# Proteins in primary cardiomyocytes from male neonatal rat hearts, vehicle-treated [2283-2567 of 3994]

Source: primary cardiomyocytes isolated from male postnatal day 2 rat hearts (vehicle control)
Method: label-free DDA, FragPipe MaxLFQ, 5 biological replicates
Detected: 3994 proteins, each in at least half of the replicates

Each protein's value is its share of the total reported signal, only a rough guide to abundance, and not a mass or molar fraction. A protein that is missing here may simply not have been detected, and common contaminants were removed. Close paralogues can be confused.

Nit1 (Deaminated glutathione amidase) [Q7TQ94]: 42 ppm, seen in 4 of 5; RGD1309929 (Protein MEMO1) [A6H9Z3]: 42 ppm; Mtres1 (RCG58555, isoform CRA_a) [A0A8I6ARF0]: 42 ppm; Sumf1 (Formylglycine-generating enzyme) [A6IBK9]: 42 ppm; Rps6ka3 (Ribosomal protein S6 kinase) [A6IPN3]: 42 ppm; Fxr2h_predicted (Fragile X mental retardation gene 2, autosomal homolog (Predicted)) [A6HFS4]: 42 ppm; Hax1 (HCLS1-associated protein X-1) [A6J6I5]: 42 ppm; Sra1 (Steroid receptor RNA activator 1) [A6J320]: 42 ppm; Hdac6 (Protein deacetylase HDAC6) [A6KP61]: 42 ppm; Ppp1cc (Serine/threonine-protein phosphatase) [A6J1B7]: 42 ppm; Ube2g1 (Ubiquitin-conjugating enzyme E2 G1) [A6HGG3]: 42 ppm, seen in 4 of 5; Adprh (ADP-ribosylhydrolase ARH1) [A6IR67]: 42 ppm; Bgn (Biglycan) [A6KRY1]: 42 ppm; Gtf2i (General transcription factor II-I) [A6J0J9]: 41 ppm; Mthfd1l (Monofunctional C1-tetrahydrofolate synthase, mitochondrial) [A6KIK6]: 41 ppm; Tmem33 (Transmembrane protein 33, isoform CRA_c) [A6JDA6]: 41 ppm; rCG_32613 (SH3 and PX domain-containing protein 2B) [A6HDF0]: 41 ppm; Smc3 (Structural maintenance of chromosomes protein) [A6JHW2]: 41 ppm; Gfus (GDP-L-fucose synthase) [A6HS39]: 41 ppm; Rtca (RNA 3'-terminal phosphate cyclase) [A0A8I6AF49]: 41 ppm.
Setd7 (Histone-lysine N-methyltransferase SETD7) [A6JV72]: 41 ppm; Mxra7 (RCG35588) [A6HKY9]: 41 ppm; rCG_37168 (RCG37168) [A6HUB4]: 41 ppm; Prkcd (Protein kinase C delta type) [A6KG32]: 41 ppm; Rilpl1 (RILP-like protein 1) [A6J0Z1]: 41 ppm; Oplah (5-oxoprolinase (ATP-hydrolysing), isoform CRA_a) [A6HS77]: 41 ppm; Akap8 (A kinase (PRKA) anchor protein 8) [B2GV93]: 41 ppm; Slc44a2 (Choline transporter-like protein) [A6JNR3]: 41 ppm; Gimap4 (GTPase, IMAP family member 4) [F7FBD4]: 41 ppm; Vamp4 (Vesicle-associated membrane protein 4) [A6ID94]: 41 ppm; Rab9a (small monomeric GTPase) [A6K2H8]: 41 ppm; Borcs5 (BLOC-1-related complex subunit 5) [F7EXS9]: 41 ppm, seen in 4 of 5; Ddost (Dolichyl-diphosphooligosaccharide--protein glycosyltransferase 48 kDa subunit) [A6ITG9]: 41 ppm, seen in 3 of 5; Adss1 (Adenylosuccinate synthetase isozyme 1) [A6KBV5]: 41 ppm; Syngr2 (Synaptogyrin) [A6HL26]: 41 ppm; Nt5c (RCG34032) [A6HKN4]: 41 ppm, seen in 3 of 5; rCG_26466 (U5 small nuclear ribonucleoprotein 200 kDa helicase) [A6HQ04]: 41 ppm; Nceh1 (Neutral cholesterol ester hydrolase 1) [B2GV54]: 41 ppm; Spart (Spartin) [A6JVE5]: 41 ppm; Twf1 (Twinfilin-1) [A6K7V2]: 41 ppm.
Thumpd1 (THUMP domain containing 1) [A6I8M7]: 41 ppm; Tial1 (Nucleolysin TIAR) [A0A9K3Y710]: 41 ppm; Vti1a (Vesicle transport through interaction with t-SNAREs homolog 1A) [A6JHZ7]: 41 ppm; Sorbs3 (Vinexin) [A6HTJ6]: 40 ppm; Rab22a (RAB22A, member RAS oncogene family (Predicted), isoform CRA_b) [A0A9K3Y893]: 40 ppm; Akap13 (A-kinase anchor protein 13) [F1M3G7]: 40 ppm; Car14 (carbonic anhydrase) [A2IBE0]: 40 ppm, seen in 4 of 5; rCG_40753 (RCG40753) [A6KNZ3]: 40 ppm; Rheb (GTP-binding protein Rheb) [A6KJH3]: 40 ppm; Mapk8ip3 (C-Jun-amino-terminal kinase-interacting protein 3) [A6HCY7]: 40 ppm; Cox4i2 (Cytochrome c oxidase subunit 4) [A6KHQ8]: 40 ppm; Ap2a2 (Adaptor protein complex AP-2, alpha 2 subunit, isoform CRA_a) [A6HY15]: 40 ppm; Isyna1 (Inositol-3-phosphate synthase 1) [A6KA27]: 40 ppm; rCG_36946 (Ras-related protein Rap-2) [A6HUI7]: 40 ppm, seen in 4 of 5; Arg1 (Arginase) [A6JUJ9]: 40 ppm; Adam17 (Disintegrin and metalloproteinase domain-containing protein 17) [A6HAW7]: 40 ppm; Gstm7 (Glutathione S-transferase) [A6HUW1]: 40 ppm; Rufy1 (RUN and FYVE domain containing 1, isoform CRA_a) [A6HE22]: 40 ppm; Fnbp1 (Formin binding protein 1, isoform CRA_b) [A6JU14]: 40 ppm; Lzic (Protein LZIC) [A6IUB3]: 40 ppm, seen in 4 of 5.
Rabggtb (Geranylgeranyl transferase type-2 subunit beta) [A0A8I6GFF2]: 40 ppm; Ube2g2 (Ubiquitin-conjugating enzyme E2 G2) [A0A8I6GKI1]: 40 ppm; RGD1307433 (FAM192A/Fyv6 N-terminal domain-containing protein) [A6JY58]: 40 ppm; Gabpa (GA-binding protein alpha chain) [A6JL60]: 40 ppm; rCG_37964 (DBIRD complex subunit ZNF326) [A6K5P8]: 40 ppm; Pxn (Paxillin) [Q1EG89]: 40 ppm; Glrx2 (Glutaredoxin-2, mitochondrial) [A6ICN9]: 40 ppm, seen in 3 of 5; Mphosph10 (U3 small nucleolar ribonucleoprotein protein MPP10) [A6JBL1]: 40 ppm, seen in 4 of 5; rCG_41530 (RCG41530, isoform CRA_b) [A6IHQ1]: 40 ppm; Npc1 (RCG41239) [A6KNH0]: 40 ppm; Fkbp4 (Peptidyl-prolyl cis-trans isomerase FKBP4) [Q9QVC8]: 40 ppm; Rab5a (Ras-related protein Rab-5A) [M0RC99]: 40 ppm; Gatc (Glutamyl-tRNA(Gln) amidotransferase subunit C, mitochondrial) [D3ZY68]: 40 ppm, seen in 4 of 5; Ptges (Prostaglandin E synthase) [Q9JHF3]: 40 ppm; Rnaset2 (RCG44970) [A6KK44]: 40 ppm, seen in 4 of 5; Sirt2 (NAD-dependent protein deacetylase) [A6J9K9]: 40 ppm; Ppl (Periplakin) [A6K4P2]: 40 ppm, seen in 4 of 5; Clasp1 (CLIP-associating protein 1) [A6K7W0]: 39 ppm; Vps37a (Vacuolar protein sorting-associated protein 37A) [F7FHB3]: 39 ppm; Nudcd3 (NudC domain-containing protein 3) [A6IKS1]: 39 ppm.
Lgalsl (Galectin) [F7F449]: 39 ppm, seen in 3 of 5; Ccdc88c (Similar to KIAA1509 protein (Predicted)) [A6JEI3]: 39 ppm, seen in 4 of 5; rCG_60109 (RCG60109) [A6HSN6]: 39 ppm, seen in 4 of 5; Rnpep (Aminopeptidase B) [A6ICE6]: 39 ppm; Phldb1 (Pleckstrin homology-like domain, family B, member 1) [A6J408]: 39 ppm, seen in 4 of 5; Hebp2 (Heme-binding protein 2) [A6JPA3]: 39 ppm; rCG_54426 (RCG54426) [A6J8M8]: 39 ppm; Emc4 (ER membrane protein complex subunit 4) [A6HP48]: 39 ppm, seen in 4 of 5; Sdc4 (Syndecan) [A6JX82]: 39 ppm; Itm2b (Integral membrane protein 2) [A6HTQ5]: 39 ppm; Dctn6 (Dynactin subunit 6) [A6IVQ2]: 39 ppm, seen in 4 of 5; Vps26a (Vacuolar protein sorting 26 (Yeast), isoform CRA_a) [A6K446]: 39 ppm; Cyfip1 (Cytoplasmic FMR1-interacting protein) [A6KD28]: 39 ppm; Leo1 (RNA polymerase-associated protein LEO1) [A6I1C9]: 39 ppm; Mrpl32 (Large ribosomal subunit protein bL32m) [A6K9C3]: 39 ppm; Cdk11b (Cyclin-dependent kinase 11B) [A6IUR2]: 39 ppm; Akap1 (A-kinase anchor protein 1, mitochondrial) [A6HHY7]: 39 ppm; Fip1l1 (Pre-mRNA 3'-end-processing factor FIP1) [A6JD18]: 39 ppm; Tmem106b (Transmembrane protein 106B) [A6IDZ5]: 39 ppm; rCG_23878 (Large ribosomal subunit protein eL43) [A6JVQ3]: 39 ppm, seen in 4 of 5.
Crym (Ketimine reductase mu-crystallin) [A6I8Q4]: 39 ppm; Igbp1 (Immunoglobulin (CD79A) binding protein 1) [A6IQ75]: 39 ppm; Sfxn1 (Sidoreflexin) [F7ENH1]: 39 ppm, seen in 4 of 5; Ctnnbl1 (Beta-catenin-like protein 1) [A6JWU4]: 39 ppm; Smc1a (Structural maintenance of chromosomes protein) [A6KLB2]: 39 ppm; Ciao2a (Cytosolic iron-sulfur assembly component 2A) [F7EXH6]: 39 ppm; Armc1 (Armadillo repeat-containing protein 1) [A0A9K3Y717]: 39 ppm; Speg (Striated muscle-specific serine/threonine-protein kinase) [A6JW28]: 39 ppm; Drg1 (Developmentally regulated GTP binding protein 1, isoform CRA_a) [A6IK95]: 39 ppm; Ddrgk1 (DDRGK domain-containing protein 1) [A6HQA5]: 39 ppm; Kpna3 (Importin subunit alpha) [A6K6B9]: 39 ppm, seen in 4 of 5; rCG_60057 (ADP-ribosylation factor GTPase-activating protein 3) [A6HT89]: 39 ppm; Mrpl23 (Large ribosomal subunit protein uL23m) [A6HY67]: 39 ppm, seen in 4 of 5; rCG_55995 (RCG55995) [A6IAD3]: 39 ppm; rCG_43490 (RCG43490, isoform CRA_a) [A6JIN1]: 39 ppm; Oxa1l (RCG23545, isoform CRA_c) [A6KGS2]: 38 ppm, seen in 3 of 5; Esam (Endothelial cell adhesion molecule) [A6KRK8]: 38 ppm; Morf4l2 (Mortality factor 4-like protein 2) [A6KNT3]: 38 ppm; rCG_36108 (Selenoprotein M) [A6IKB8]: 38 ppm, seen in 4 of 5; Nop56 (Nucleolar protein 56) [F7FCF9]: 38 ppm.
MGC95092 (Phospholysine phosphohistidine inorganic pyrophosphate phosphatase) [A6HWZ5]: 38 ppm; Cox7b (Cytochrome c oxidase subunit 7B, mitochondrial) [A6IV38]: 38 ppm, seen in 4 of 5; Pkia (cAMP-dependent protein kinase inhibitor) [A6IH81]: 38 ppm; Tm9sf4 (Transmembrane 9 superfamily member) [A6KHT9]: 38 ppm; Ttc9c (Tetratricopeptide repeat protein 9C) [A6HZU8]: 38 ppm, seen in 4 of 5; rCG_58450 (RCG58450) [A6J5G0]: 38 ppm, seen in 3 of 5; Coa6 (Cytochrome c oxidase assembly factor 6 homolog) [A6KJ47]: 38 ppm; Col15a1 (Collagen alpha-1(XV) chain) [A6IJD5]: 38 ppm; Cul1 (Cullin-1) [B1WBY1]: 38 ppm; rCG_42404 (RCG42404, isoform CRA_b) [A6KSD3]: 38 ppm; RGD1307374_predicted (Regulation of nuclear pre-mRNA domain-containing protein 1A) [A6J2K6]: 38 ppm, seen in 4 of 5; Stam2 (RCG37783) [A6JF29]: 38 ppm; Osgep (tRNA N6-adenosine threonylcarbamoyltransferase) [Q9WVS2]: 38 ppm; Acss2 (Acetyl-coenzyme A synthetase, cytoplasmic) [A6KI41]: 38 ppm; Sphkap (Similar to sphingosine kinase type 1-interacting protein (Predicted)) [A6JWC2]: 38 ppm; Naa20 (N-alpha-acetyltransferase 20) [A6K780]: 38 ppm; Cdc42ep3 (CDC42 effector protein (Rho GTPase binding) 3 (Predicted), isoform CRA_a) [A6H9T9]: 38 ppm; Gabarapl2 (Gamma-aminobutyric acid receptor-associated protein-like 2) [A6IZB7]: 38 ppm; Ckap5 (Cytoskeleton-associated protein 5) [A6HNC8]: 38 ppm; rCG_29130 (Afadin) [A6KS85]: 38 ppm.
Rnf20_predicted (E3 ubiquitin protein ligase) [A6KJD6]: 38 ppm; Srsf9 (Serine/arginine-rich splicing factor 9) [A6J1V2]: 38 ppm; Rbfox2 (RNA binding protein fox-1 homolog) [A6HSF3]: 38 ppm; Tgfb2 (Transforming growth factor beta) [A6JGS5]: 38 ppm; rCG_21720 (RCG21720, isoform CRA_b) [A6J132]: 38 ppm, seen in 4 of 5; Palmd (Palmdelphin) [A6HVB3]: 37 ppm; Prpf6 (Pre-mRNA-processing factor 6) [A1A5S1]: 37 ppm, seen in 4 of 5; Armt1 (Sugar phosphate phosphatase) [A6KIL4]: 37 ppm, seen in 4 of 5; Lnpk (Endoplasmic reticulum junction formation protein lunapark) [A6HMC2]: 37 ppm; Baiap2 (BAR/IMD domain-containing adapter protein 2) [A6HLA0]: 37 ppm; Col6a2 (Collagen alpha-2(VI) chain) [A6JKC0]: 37 ppm; Ap1g1 (AP-1 complex subunit gamma) [B2RYN6]: 37 ppm; Prrx1 (Paired mesoderm homeobox protein 1) [P63014]: 37 ppm, seen in 4 of 5; C10h5orf15 (Similar to HTGN29 protein keratinocytes associated transmembrane protein 2, isoform CRA_a) [A6HEB0]: 37 ppm; Rnf40 (E3 ubiquitin protein ligase) [A6I9S3]: 37 ppm; Mlycd (Malonyl-CoA decarboxylase, mitochondrial) [A6IZI5]: 37 ppm, seen in 4 of 5; Commd6 (COMM domain-containing protein 6) [A6HU73]: 37 ppm; Slc2a1 (Solute carrier family 2, facilitated glucose transporter member 1) [A6JZL0]: 37 ppm; rCG_57035 (Signal recognition particle subunit SRP72) [A6JCW4]: 37 ppm; Eml2 (Echinoderm microtubule associated protein like 2, isoform CRA_a) [A6J8K6]: 37 ppm.
Supt16h (FACT complex subunit) [A6KEG6]: 37 ppm; Zfr (Zinc finger RNA-binding protein) [A6KJQ3]: 37 ppm, seen in 4 of 5; LOC652956 (p55 protein, isoform CRA_a) [A6KU98]: 37 ppm; Ptrh2 (Peptidyl-tRNA hydrolase 2, mitochondrial) [F6S1A7]: 37 ppm, seen in 4 of 5; Pptc7 (Protein phosphatase) [A6J1A7]: 37 ppm; Eif2a (Eukaryotic translation initiation factor 2A) [A6JVI7]: 37 ppm; Col5a2 (Procollagen, type V, alpha 2) [A6INT3]: 37 ppm; Uprt (Uracil phosphoribosyltransferase homolog) [A6IV17]: 37 ppm; Scrn1 (Secernin 1, isoform CRA_a) [A6K0V2]: 37 ppm; Exosc6 (RCG51656) [A6IZ81]: 37 ppm; Rpa2 (Replication protein A 32 kDa subunit) [A6ISU9]: 37 ppm; Tacc1 (Transforming, acidic coiled-coil containing protein 1, isoform CRA_b) [A6IW21]: 37 ppm; Mrpl38 (Mitochondrial ribosomal protein L38, isoform CRA_a) [A6HKU2]: 37 ppm; Nop10 (H/ACA ribonucleoprotein complex subunit 3) [A6HP45]: 37 ppm; Ppp6c (Serine/threonine-protein phosphatase) [A6JEW6]: 37 ppm, seen in 3 of 5; Strn3 (Striatin, calmodulin binding protein 3) [A6HBH3]: 37 ppm; Sms (Spermine synthase) [A6KHY9]: 36 ppm; Vcan (Versican core protein) [A6I4N2]: 36 ppm; Ncbp2 (Nuclear cap-binding protein subunit 2) [A6IRU8]: 36 ppm; Nradd (Death domain-containing membrane protein NRADD) [Q8K5A9]: 36 ppm.
Casp3 (Caspase-3) [A6JPM9]: 36 ppm; Stk25 (Serine/threonine-protein kinase 25) [F7ERC6]: 36 ppm; Rhog (Rho-related GTP-binding protein RhoG) [A0A8I6A3A8]: 36 ppm; Irf3 (Interferon regulatory factor 3) [Q5XIB0]: 36 ppm; Pc (Pyruvate carboxylase) [A6HYX8]: 36 ppm; Limd1 (LIM domain-containing protein 1) [B5DEH0]: 36 ppm, seen in 4 of 5; Stat1 (Signal transducer and activator of transcription) [A6INW8]: 36 ppm; Usp47_predicted (Ubiquitin carboxyl-terminal hydrolase) [A6I854]: 36 ppm; Rab35 (Ras-related protein Rab-35) [A6J1S7]: 36 ppm; Fkbp5 (peptidylprolyl isomerase) [Q5U2T9]: 36 ppm; Spryd4 (SPRY domain-containing protein 4) [A6KSA9]: 36 ppm; Erap1 (Aminopeptidase) [Q4KMA8]: 36 ppm; Spry4 (RCG49355) [A6J3H1]: 36 ppm, seen in 4 of 5; Usp15 (Ubiquitin carboxyl-terminal hydrolase) [A6HQN9]: 36 ppm, seen in 4 of 5; Mccc1 (Methylcrotonoyl-Coenzyme A carboxylase 1 (Alpha)) [A6IHW0]: 36 ppm; Hdhd5 (Haloacid dehalogenase-like hydrolase domain-containing 5) [A6ILA7]: 36 ppm; RGD1308734 (Phospholipase B-like) [A6IMH9]: 36 ppm, seen in 4 of 5; Epb41 (Protein 4.1) [A6ISR5]: 36 ppm; Ccar2 (Similar to 2610301G19Rik protein (Predicted)) [A6HTI8]: 36 ppm; Tcof1_predicted (Treacher Collins Franceschetti syndrome 1, homolog (Predicted), isoform CRA_e) [A6IXE4]: 36 ppm.
Gsk3b (Glycogen synthase kinase-3 beta) [A6IR80]: 36 ppm; RGD1310061 (Uncharacterized protein RGD1310061) [A6IWT1]: 36 ppm, seen in 3 of 5; Supt5h (Transcription elongation factor SPT5) [A6J9H9]: 36 ppm; Mrpl9 (Large ribosomal subunit protein bL9m) [A6K2R3]: 36 ppm; Bcl7c (B-cell CLL/lymphoma 7C (Predicted), isoform CRA_a) [A6I9T2]: 36 ppm, seen in 4 of 5; Dnph1 (2'-deoxynucleoside 5'-phosphate N-hydrolase 1) [A6JIQ6]: 36 ppm; Prrc2b (Similar to HLA-B associated transcript-2 isoform a) [A6JU43]: 36 ppm; Sspn (Similar to Sspn protein (Predicted)) [A6IN14]: 36 ppm, seen in 4 of 5; rCG_27170 (RCG27170) [A6HMT2]: 36 ppm, seen in 4 of 5; Snapin (SNARE-associated protein Snapin) [A6J6M5]: 36 ppm; Gna11 (Guanine nucleotide-binding protein subunit alpha) [A6K871]: 36 ppm; Ppp2r5e (Serine/threonine-protein phosphatase 2A 56 kDa regulatory subunit) [A6HC79]: 35 ppm; C3orf6h (C3orf6 protein homolog (Human), isoform CRA_a) [A6JRX9]: 35 ppm; Fbln1 (Fibulin-1) [A6HTD8]: 35 ppm; RGD1306643_predicted (Similar to Protein C9orf10 (Predicted), isoform CRA_b) [A6J6Y3]: 35 ppm; Ebna1bp2 (EBNA1 binding protein 2) [M0R7R4]: 35 ppm; Efnb1 (Ephrin-B1) [F7FBR1]: 35 ppm, seen in 4 of 5; Mmp14 (Matrix metalloproteinase-14) [A6KGU1]: 35 ppm, seen in 4 of 5; Ptpn12 (Tyrosine-protein phosphatase non-receptor type 12) [A6K5C4]: 35 ppm; Tbc1d15 (TBC1 domain family member 15) [A6IGK4]: 35 ppm.
Gmppb (Mannose-1-phosphate guanylyltransferase catalytic subunit beta) [A6I329]: 35 ppm; Hddc3 (Guanosine-3',5'-bis(diphosphate) 3'-pyrophosphohydrolase MESH1) [A6JCA5]: 35 ppm; Polr2c (DNA-directed RNA polymerase II subunit RPB3) [A0A8I6G683]: 35 ppm; Me2 (Malic enzyme) [A6KRC6]: 35 ppm; Bloc1s1 (Biogenesis of lysosome-related organelles complex 1 subunit 1) [D3ZKU7]: 35 ppm; Rab31 (RAB31, member RAS oncogene family, isoform CRA_a) [A6JRC3]: 35 ppm, seen in 4 of 5; Itfg1 (RCG44261, isoform CRA_b) [F7FNV8]: 35 ppm, seen in 4 of 5; Nfib (Nuclear factor 1) [A0A8I5ZX78]: 35 ppm, seen in 4 of 5; Nisch (Nischarin) [A6KG04]: 35 ppm; Cd2bp2 (CD2 antigen cytoplasmic tail-binding protein 2) [F7FJA7]: 35 ppm; Lims1 (LIM and senescent cell antigen-like-containing domain protein) [A6K3T1]: 35 ppm, seen in 4 of 5; Map2k2 (Dual specificity mitogen-activated protein kinase kinase 2) [A6K8C4]: 35 ppm; Bcap29 (B-cell receptor-associated protein) [Q5XIU4]: 35 ppm; Gstk1 (Glutathione S-transferase kappa) [B6DYQ0]: 35 ppm; Chordc1 (Cysteine and histidine-rich domain-containing protein 1) [D4A4T9]: 35 ppm, seen in 4 of 5; Arid1a (AT rich interactive domain 1A (Swi1 like) (Predicted)) [A6ISY6]: 35 ppm; Mrpl21 (Large ribosomal subunit protein bL21m) [A6HYK1]: 35 ppm, seen in 4 of 5; Sec23ip (SEC23-interacting protein) [A6IA18]: 35 ppm; Lpl (Lipoprotein lipase) [A6KFI9]: 35 ppm, seen in 4 of 5; Gpc4 (Glypican 4) [A6JMT9]: 35 ppm.
Asl (Argininosuccinate lyase) [A0A8I6ARJ8]: 35 ppm, seen in 4 of 5; Grwd1 (Glutamate-rich WD repeat-containing protein 1) [A6JB92]: 35 ppm; Ppie (Peptidyl-prolyl cis-trans isomerase E) [B0BMU0]: 35 ppm; C12h12orf43 (Protein CUSTOS) [A6J1X6]: 35 ppm; rCG_36638 (RCG36638, isoform CRA_a) [A6JS94]: 35 ppm, seen in 3 of 5; Fbxo6 (F-box only protein 6b, isoform CRA_a) [A6IU51]: 35 ppm, seen in 4 of 5; Romo1 (Reactive oxygen species modulator 1) [A6KI91]: 35 ppm; Card19 (Caspase recruitment domain-containing protein 19) [A6J6X4]: 35 ppm; Ehd3 (RCG61532) [A6H9Z8]: 35 ppm; Manbal (Mannosidase, beta A, lysosomal-like) [F7ETW1]: 35 ppm; Sfxn3 (Sideroflexin-3) [Q9JHY2]: 35 ppm; Rcc1 (Regulator of chromosome condensation) [M0R942]: 35 ppm; Pfn2 (Profilin) [A6JVH9]: 35 ppm; Dctn4 (Dynactin subunit 4) [A6IXB2]: 35 ppm; Actr1b (Beta-centractin) [B2RYJ7]: 35 ppm, seen in 3 of 5; Ncln (Nicalin) [A6K875]: 35 ppm; rCG_42593 (DNA-directed RNA polymerases I and III subunit RPAC2) [A6K1B1]: 35 ppm; Fam98a (Similar to RIKEN cDNA 2810405J04) [A6H9W9]: 35 ppm, seen in 4 of 5; Serpinb9 (RCG43931) [A0A8I6AGW0]: 34 ppm, seen in 4 of 5; Chmp2a (Similar to RIKEN cDNA 1500016L11 (Predicted), isoform CRA_c) [A6KQL2]: 34 ppm.
Gpkow (G-patch domain and KOW motifs-containing protein) [A6KP87]: 34 ppm, seen in 4 of 5; Tfeb (Transcription factor EB, isoform CRA_a) [A6JII2]: 34 ppm; Myl7 (Myosin, light polypeptide 7, regulatory (Predicted), isoform CRA_a) [A6IKQ8]: 34 ppm, seen in 3 of 5; Hbs1l (HBS1-like protein) [A6JPD9]: 34 ppm; Clip2 (Cytoplasmic linker 2) [A6J0J0]: 34 ppm; Slc39a7 (Zinc transporter SLC39A7) [Q6MGB4]: 34 ppm, seen in 4 of 5; rCG_55425 (RCG55425) [A6JRE5]: 34 ppm; Hccs_predicted (Holocytochrome c-type synthase) [A6K2E2]: 34 ppm, seen in 4 of 5; Phyh (Phytanoyl-CoA dioxygenase, peroxisomal) [A6JLZ6]: 34 ppm, seen in 4 of 5; Lsm14a_predicted (LSM14 homolog A (SCD6, S. cerevisiae) (Predicted)) [A6JA92]: 34 ppm; Pelp1 (Proline-, glutamic acid- and leucine-rich protein 1) [A6HG46]: 34 ppm; Tbcel (Tubulin-specific chaperone cofactor E-like protein) [A6J3T2]: 34 ppm; Dda1 (DET1- and DDB1-associated protein 1) [A6K9U2]: 34 ppm; Larp4b (La ribonucleoprotein domain family, member 5 (Predicted), isoform CRA_a) [A6KN12]: 34 ppm; Cad (Multifunctional protein CAD) [A6HA80]: 34 ppm; Dsc2 (Desmocollin 2) [A6J2F3]: 34 ppm; rCG_27651 (RCG27651) [A6KBV4]: 34 ppm; Ptp4a2 (protein-tyrosine-phosphatase) [A6ISM1]: 34 ppm; rCG_22062 (RCG22062) [A6K3T4]: 34 ppm; Pycard (Apoptosis-associated speck-like protein containing a CARD) [A6I9Y0]: 34 ppm.
Efl1 (Elongation factor-like GTPase 1) [A6JCK4]: 34 ppm, seen in 4 of 5; Rbm4 (RCG48334, isoform CRA_b) [A6HYZ0]: 34 ppm; Preb (Prolactin regulatory element-binding protein) [A6HAA1]: 34 ppm; Inpp1 (Inositol polyphosphate 1-phosphatase) [A0A8I6ALU7]: 34 ppm; Rrm1 (Ribonucleoside-diphosphate reductase) [M0R486]: 34 ppm.